Zymomonas mobilis ihfA – Integration host factor subunit alpha

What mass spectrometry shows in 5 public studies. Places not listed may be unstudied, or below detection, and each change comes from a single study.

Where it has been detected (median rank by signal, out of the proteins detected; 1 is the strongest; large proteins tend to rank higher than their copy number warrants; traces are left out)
* cultured cells | rank 800 of 1600 (3 studies, 580 to 990)

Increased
* extracellular fraction (culture supernatant) of Zymomonas mobilis ZM4 expressing Caulobacter crescentus glycosyl hydrolase GH3; cellobiose-adapted growth vs glucose growth: 1.7x (n=3)
* extracellular fraction (culture supernatant) of Zymomonas mobilis ZM4 expressing Caulobacter crescentus glycosyl hydrolase GH3; sucrose-adapted growth vs glucose growth: 1.6x (n=3)
* anaerobic minimal-medium cultures of Zymomonas mobilis ZM4 grown on glucose; 6 h vs first sample during ammonium-limited shift to N2 fixation: 2x (n=3)
* Zymomonas mobilis ZM4 cultures grown anaerobically; 0.15 M isobutanol vs untreated minimal medium: 1.7x (n=4)